Title: Mus musculus Gpd2 – Glycerol-3-phosphate dehydrogenase, mitochondrial [Q64521] (entries 1 to 266 of 533)

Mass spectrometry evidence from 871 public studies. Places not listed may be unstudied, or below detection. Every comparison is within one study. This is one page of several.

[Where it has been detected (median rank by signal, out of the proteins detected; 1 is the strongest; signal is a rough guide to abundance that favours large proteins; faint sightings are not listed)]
MIN6 cells [no. 38 of 5600 (2 studies, 32 to 44)]
brown adipose tissue [no. 36 of 3800 (12 studies, middle half 26 to 49)]
cerebral microvessels [no. 32 of 2300 (1 study)]
T-cell blasts [no. 48 of 4100 (1 study)]
gastric epithelial cells [no. 75 of 4400 (1 study)]
brain endothelial cells [no. 74 of 3100 (7 studies, 31 to 150)]
adipose tissue [no. 120 of 6500 (1 study)]
muscle [no. 87 of 3500 (3 studies, 77 to 100)]
mixed forebrain culture [no. 97 of 3300 (1 study)]
astrocytes [no. 150 of 6800 (2 studies, 140 to 160)]
prefrontal cortex [no. 150 of 5600 (4 studies, 64 to 180)]
rectus femoris muscle [no. 110 of 2700 (1 study)]
cortical astrocytes [no. 150 of 3900 (2 studies, 140 to 150)]
forebrain [no. 160 of 4700 (2 studies, 44 to 280)]
colon epithelium (Mus musculus with Citrobacter rodentium) [no. 200 of 6300 (1 study)]
thalamus [no. 180 of 5200 (2 studies, 130 to 230)]
intestinal villus [no. 81 of 1000 (1 study)]
hippocampus [no. 170 of 4100 (49 studies, middle half 120 to 240)]
cultured hippocampal neurons [no. 180 of 4400 (1 study)]
sperm [no. 180 of 4200 (3 studies, 69 to 290)]
cortical cultures (Mus musculus with Human alphaherpesvirus 1) [no. 180 of 4100 (1 study)]
LLC cells [no. 220 of 5500 (1 study)]
triceps brachii muscle [no. 140 of 2000 (1 study)]
cortical cultures [no. 200 of 4200 (1 study)]
intestinal organoids [no. 200 of 4600 (3 studies, 160 to 380)]
suprachiasmatic nucleus [no. 120 of 1500 (1 study)]
brain [no. 200 of 4400 (45 studies, middle half 120 to 360)]
dentate gyrus granule cell layer [no. 200 of 3700 (1 study)]
hippocampal CA pyramidal cell layer [no. 200 of 3800 (1 study)]
cortico-hippocampal neurons [no. 210 of 3800 (1 study)]
activated CD4+ T cells [no. 230 of 4600 (2 studies, 220 to 250)]
ventral tegmental area [no. 200 of 3200 (1 study)]
cerebral cortex [no. 240 of 4400 (16 studies, middle half 140 to 340)]
extensor digitorum longus muscle [no. 210 of 3400 (2 studies, 120 to 310)]
cortex [no. 180 of 2500 (5 studies, 73 to 500)]
dentate gyrus [no. 230 of 3800 (2 studies, 60 to 400)]
pancreatic islets [no. 280 of 5500 (7 studies, 59 to 520)]
N9 microglia [no. 310 of 6300 (1 study)]
submandibular gland [no. 240 of 3900 (1 study)]
intestinal epithelial cells [no. 340 of 7300 (1 study)]
glomeruli [no. 390 of 9700 (1 study)]
hippocampal slice culture [no. 170 of 1800 (1 study)]
corpus callosum [no. 290 of 5100 (2 studies, 150 to 440)]
frontal cortex [no. 270 of 4200 (3 studies, 210 to 440)]
colon epithelial cells [no. 290 of 4700 (5 studies, 210 to 350)]
olfactory bulb [no. 270 of 3600 (3 studies, 92 to 430)]
small intestine epithelium [no. 290 of 4200 (2 studies, 280 to 310)]
skeletal muscle [no. 260 of 3200 (17 studies, middle half 150 to 330)]
Y1 cells [no. 280 of 3400 (1 study)]
diaphragm [no. 370 of 6100 (1 study)]
B cells [no. 380 of 6000 (3 studies, 320 to 670)]
hypothalamus [no. 340 of 5000 (8 studies, middle half 260 to 440)]
iKras PDAC cells [no. 350 of 5100 (1 study)]
pancreatic cancer organoids [no. 350 of 5100 (1 study)]
motor cortex [no. 240 of 2100 (1 study)]
medial prefrontal cortex [no. 260 of 2400 (1 study)]
blastocyst [no. 340 of 4200 (5 studies, 250 to 800)]
ventral mesencephalon [no. 200 of 1500 (1 study)]
fibroblasts [no. 420 of 6400 (2 studies, 390 to 460)]
Purkinje cells [no. 270 of 2600 (1 study)]
trachea [no. 190 of 1300 (1 study)]
jejunum [no. 360 of 4500 (4 studies, 59 to 800)]
feces (microbial community with Mus musculus) [no. 140 of 680 (3 studies, 130 to 210)]
C2C12 cells [no. 430 of 6100 (2 studies, 420 to 440)]
gastrocnemius muscle [no. 270 of 2300 (8 studies, middle half 220 to 340)]
KPK cells [no. 340 of 3700 (1 study)]
pancreatic beta cells [no. 290 of 2700 (2 studies, 120 to 460)]
tibialis anterior muscle [no. 250 of 1900 (4 studies, 220 to 330)]
muscle satellite cells [no. 300 of 2700 (1 study)]
natural killer cells [no. 390 of 4600 (1 study)]
cerebellum [no. 350 of 3600 (11 studies, middle half 300 to 610)]
striatum [no. 400 of 4700 (11 studies, middle half 290 to 490)]
Hoxb8-derived neutrophils [no. 370 of 3900 (1 study)]
synovial fluid cells [no. 330 of 3100 (1 study)]
medial forebrain bundle [no. 230 of 1500 (1 study)]
quadriceps muscle [no. 330 of 3100 (3 studies, 100 to 580)]
hippocampal neurons [no. 510 of 7300 (2 studies, 440 to 590)]
E0771 cells [no. 460 of 6000 (1 study)]
liver-recruited macrophages [no. 410 of 4600 (1 study)]
glomerular endothelial cells [no. 380 of 4000 (1 study)]
stomach [no. 530 of 7700 (3 studies, 430 to 1100)]
podocytes [no. 450 of 5500 (2 studies, 280 to 620)]
intestine [no. 480 of 6000 (4 studies, 89 to 2300)]
primary myoblasts [no. 440 of 5000 (2 studies, 310 to 560)]
spleen B cells [no. 480 of 5900 (2 studies, 420 to 550)]
retinal progenitor cells [no. 430 of 4700 (1 study)]
AML12 cells [no. 410 of 4100 (3 studies, 370 to 680)]
bone marrow-derived dendritic cells (Mus musculus with Murine coronavirus) [no. 330 of 2600 (1 study)]
caudate putamen [no. 260 of 1500 (1 study)]
activated B cells [no. 590 of 7800 (2 studies, 340 to 840)]
KP-1 cells [no. 410 of 3600 (1 study)]
nucleus accumbens [no. 280 of 1700 (4 studies, 260 to 320)]
forebrain excitatory neurons [no. 470 of 4700 (1 study)]
superior mesenteric artery [no. 350 of 2400 (1 study)]
spinal cord [no. 400 of 3300 (6 studies, 140 to 860)]
hepatoma cells [no. 660 of 8600 (1 study)]
naive CD4+ T cells [no. 420 of 3500 (4 studies, 240 to 1200)]
LM3 cells [no. 560 of 5800 (1 study)]
alveolar type 2 cells [no. 450 of 3700 (1 study)]
alveolar macrophages [no. 470 of 4000 (1 study)]
cortical GFP-negative cells [no. 470 of 3900 (2 studies, 410 to 530)]
sublingual gland [no. 470 of 3900 (1 study)]
CGR8 cells [no. 600 of 6000 (1 study)]
kidney [no. 530 of 4600 (27 studies, middle half 400 to 780)]
bone marrow-derived dendritic cells [no. 420 of 2900 (2 studies, 360 to 480)]
kidney glomerulus [no. 740 of 8800 (1 study)]
cortical neurons (Mus musculus with West Nile virus) [no. 550 of 4800 (1 study)]
Th17 cells [no. 540 of 4600 (2 studies, 230 to 840)]
NIH-3T3 cells [no. 540 of 4600 (8 studies, middle half 440 to 790)]
subcutaneous white adipose tissue [no. 620 of 6100 (3 studies, 540 to 1000)]
B16-F10 cells [no. 690 of 7400 (1 study)]
mesangial cells [no. 480 of 3500 (1 study)]
MutuDC cells [no. 650 of 6400 (1 study)]
NSC-34 cells [no. 640 of 6300 (1 study)]
cytotoxic T cells [no. 660 of 6600 (5 studies, 510 to 830)]
blood myeloid cells [no. 630 of 6000 (1 study)]
CLU177 cells [no. 520 of 4100 (1 study)]
intestinal crypt (Paneth cell-enriched) [no. 260 of 1000 (1 study)]
type II pneumocytes [no. 330 of 1600 (1 study)]
reprogrammed hepatocytes [no. 510 of 3800 (1 study)]
aorta [no. 440 of 2800 (6 studies, 220 to 1400)]
small cell lung cancer cells [no. 630 of 5700 (1 study)]
epididymal white adipose tissue [no. 580 of 4800 (5 studies, 380 to 1300)]
bone marrow neutrophils [no. 520 of 3700 (4 studies, 310 to 850)]
hepatocellular carcinoma tumor [no. 280 of 1100 (1 study)]
proximal colon [no. 660 of 5900 (1 study)]
thoracic aorta [no. 570 of 4400 (2 studies, 71 to 1100)]
gonadal white adipose tissue [no. 280 of 1000 (1 study)]
primary neurons [no. 610 of 5000 (2 studies, 370 to 850)]
B16 cells [no. 640 of 5600 (1 study)]
EpH4 cells [no. 370 of 1800 (1 study)]
spinal cord stem cell cultures [no. 610 of 4900 (1 study)]
lung neutrophils [no. 560 of 4000 (2 studies, 400 to 720)]
cortical thymic epithelial cells [no. 490 of 2900 (1 study)]
plantaris muscle [no. 160 of 300 (1 study)]
gastruloids [no. 650 of 5000 (1 study)]
Ba/F3 cells [no. 640 of 4900 (3 studies, 550 to 810)]
cortical neurons [no. 640 of 4900 (9 studies, middle half 540 to 740)]
bEnd.3 cells [no. 690 of 5300 (2 studies, 420 to 950)]
distal colon [no. 730 of 6000 (1 study)]
embryonic stem cells [no. 660 of 4900 (26 studies, middle half 540 to 940)]
liver endothelial cells [no. 610 of 4100 (1 study)]
neural stem cells [no. 570 of 3600 (4 studies, 44 to 830)]
lymph node fibroblastic reticular cells [no. 500 of 2800 (1 study)]
MH22a cells [no. 760 of 6300 (1 study)]
right atrium [no. 720 of 5500 (2 studies, 710 to 720)]
small intestine [no. 700 of 5200 (3 studies, 200 to 740)]
aortic arch [no. 400 of 1700 (3 studies, 210 to 560)]
blood basophils [no. 590 of 3700 (1 study)]
monocytic MDSCs [no. 420 of 1900 (1 study)]
spinal cord macrophages [no. 900 of 8400 (1 study)]
lung adenocarcinoma cells [no. 730 of 5500 (1 study)]
thymus [no. 870 of 7800 (3 studies, 490 to 980)]
kidney tubules [no. 770 of 6100 (2 studies, 750 to 790)]
MPC3 cells [no. 500 of 2500 (1 study)]
colon (Mus musculus with Citrobacter rodentium) [no. 690 of 4700 (1 study)]
lymph node T cells [no. 840 of 7000 (1 study)]
mIMCD-3 cells [no. 720 of 5100 (2 studies, 460 to 970)]
preosteoclasts [no. 760 of 5600 (1 study)]
testis [no. 730 of 5200 (9 studies, middle half 410 to 2600)]
pancreatic cancer cells [no. 860 of 7100 (1 study)]
circle of Willis [no. 640 of 4000 (1 study)]
cecum [no. 660 of 4200 (1 study)]
spleen [no. 830 of 6300 (12 studies, middle half 580 to 1400)]
left atrium [no. 760 of 5300 (2 studies, 710 to 810)]
flexor digitorum brevis muscle [no. 430 of 1700 (1 study)]
lung endothelial cells [no. 320 of 900 (1 study)]
hepatocytes [no. 670 of 3900 (5 studies, 240 to 2200)]
lung fibroblasts [no. 900 of 7100 (1 study)]
activated T cells [no. 510 of 2300 (1 study)]
lineage-negative bone marrow cells [no. 700 of 4000 (1 study)]
liver [no. 750 of 4500 (93 studies, middle half 470 to 1000)]
heart left ventricle [no. 730 of 4200 (5 studies, 530 to 1500)]
middle cerebral artery [no. 380 of 1100 (1 study)]
activated splenocytes [no. 810 of 5000 (1 study)]
cancer-associated fibroblasts [no. 860 of 5500 (1 study)]
T cells [no. 820 of 5100 (4 studies, 420 to 1400)]
pulmonary artery smooth muscle cells [no. 550 of 2200 (1 study)]
heart endothelial cells [no. 340 of 820 (1 study)]
induced regulatory T cells [no. 730 of 3800 (1 study)]
kidney medullary cells [no. 770 of 4200 (1 study)]
marginal zone B cells [no. 840 of 4900 (1 study)]
splenic marginal zone B cells [no. 840 of 4900 (1 study)]
dendritic cells [no. 280 of 560 (1 study)]
Th2 cells [no. 1000 of 7200 (2 studies, 580 to 1500)]
pericytes [no. 880 of 5000 (1 study)]
tenocytes [no. 1000 of 6200 (1 study)]
lung [no. 930 of 5400 (20 studies, middle half 480 to 1100)]
colon enterocytes [no. 490 of 1500 (1 study)]
ML-1 cells [no. 1100 of 7000 (1 study)]
subcutaneous adipose tissue [no. 1000 of 6200 (2 studies, 860 to 1200)]
microglia [no. 970 of 5600 (10 studies, middle half 810 to 1300)]
brainstem [no. 750 of 3300 (1 study)]
gonadal adipose tissue [no. 1000 of 6400 (1 study)]
calvarial osteoblasts [no. 910 of 4800 (1 study)]
blood progenitor cells [no. 1200 of 8300 (1 study)]
embryo [no. 990 of 5700 (1 study)]
AML cells [no. 990 of 5600 (1 study)]
bone marrow-derived macrophages [no. 880 of 4300 (12 studies, middle half 740 to 1400)]
glomerulus [no. 890 of 4200 (5 studies, 640 to 1100)]
lung tumor [no. 980 of 5000 (2 studies, 770 to 1200)]
intestinal smooth muscle [no. 430 of 960 (1 study)]
peritoneal exudate cells [no. 950 of 4700 (1 study)]
BV-2 cells [no. 1100 of 6200 (3 studies, 970 to 1700)]
bone marrow inflammatory monocytes [no. 1200 of 6700 (1 study)]
aortic root [no. 700 of 2400 (1 study)]
dorsal root ganglion [no. 1300 of 7900 (3 studies, 340 to 1400)]
pluripotent stem cells [no. 1200 of 7000 (1 study)]
hematopoietic progenitor cells [no. 1200 of 6600 (1 study)]
osteoclasts [no. 850 of 3400 (1 study)]
C2C12 myotubes [no. 890 of 3700 (4 studies, 610 to 1700)]
splenic red pulp macrophages [no. 1200 of 6400 (1 study)]
right ventricle [no. 1000 of 4800 (4 studies, 840 to 1300)]
colon absorptive progenitor cells [no. 600 of 1600 (1 study)]
γδT17 cells [no. 1100 of 6100 (1 study)]
large intestine [no. 1300 of 7300 (1 study)]
Hoxb8 progenitor cells [no. 1000 of 4800 (1 study)]
Pfa1 cells [no. 950 of 4100 (1 study)]
spleen T cells [no. 860 of 3300 (1 study)]
IMG microglial cells [no. 1300 of 7700 (2 studies, 1100 to 1500)]
left ventricle [no. 1000 of 4700 (6 studies, 630 to 1400)]
embryonic fibroblasts [no. 1100 of 4800 (26 studies, middle half 680 to 1200)]
RIL-175 cells [no. 660 of 1900 (1 study)]
naive CD8+ T cells [no. 1000 of 4700 (2 studies, 900 to 1200)]
kidney (Mus musculus with Mouse kidney parvovirus) [no. 690 of 2100 (1 study)]
Hoxb8-derived macrophages [no. 1100 of 5100 (2 studies, 910 to 1300)]
MEF cells [no. 1100 of 5100 (1 study)]
liver sinusoidal endothelial cells [no. 1200 of 6500 (1 study)]
skeletal muscle endothelial cells [no. 440 of 810 (1 study)]
tendon [no. 840 of 3000 (2 studies, 670 to 1000)]
preMegE bone marrow progenitors [no. 1000 of 4200 (1 study)]
morula [no. 770 of 2400 (4 studies, 710 to 1400)]
cardiomyocytes [no. 660 of 1800 (3 studies, 660 to 860)]
colon crypt stem cells [no. 630 of 1600 (1 study)]
soleus muscle [no. 1000 of 4200 (7 studies, 230 to 1700)]
CD8+ T cells [no. 1300 of 6500 (15 studies, middle half 860 to 1600)]
peritoneal mast cells [no. 1100 of 4700 (1 study)]
primary hepatocytes [no. 1100 of 4900 (2 studies, 690 to 1600)]
granulosa cells [no. 920 of 3200 (1 study)]
heart [no. 980 of 3700 (32 studies, middle half 640 to 1300)]
lung tumor-derived cells [no. 690 of 1800 (1 study)]
skin fibroblasts [no. 1200 of 5400 (1 study)]
sciatic nerve [no. 1300 of 6400 (5 studies, 420 to 2000)]
macrophages [no. 1200 of 5500 (2 studies, 990 to 1500)]
pancreatic epithelial cells [no. 1200 of 5400 (1 study)]
bone marrow monocytes [no. 1100 of 4100 (1 study)]
colon [no. 980 of 3400 (11 studies, middle half 790 to 1000)]
pancreas [no. 1400 of 7000 (3 studies, 1200 to 1600)]
ileum [no. 680 of 1600 (3 studies, 380 to 820)]
mast cells [no. 1400 of 6600 (1 study)]
calvaria [no. 1200 of 4600 (1 study)]
CD4+ T cells [no. 1400 of 6600 (8 studies, middle half 950 to 1800)]
small mesenteric artery [no. 570 of 1100 (1 study)]
peritoneal macrophages [no. 1400 of 6800 (1 study)]
embryo head [no. 1500 of 7400 (1 study)]
skeletal muscle fibers [no. 730 of 1700 (2 studies, 680 to 780)]
visceral adipose tissue [no. 1400 of 6300 (2 studies, 1200 to 1600)]
intestinal crypts [no. 1100 of 3800 (2 studies, 310 to 1900)]
forearm bone [no. 1500 of 6400 (1 study)]
pelvis [no. 1400 of 6100 (1 study)]
leukemia stem cells [no. 1400 of 6100 (2 studies, 1200 to 1700)]
colonic mucus [no. 720 of 1500 (1 study)]
immortalized macrophages [no. 1100 of 3400 (2 studies, 1000 to 1100)]
preCFU-E bone marrow progenitors [no. 1200 of 4400 (1 study)]
embryonic cerebral cortex [no. 1500 of 6200 (2 studies, 1400 to 1600)]
head [no. 1400 of 5800 (1 study)]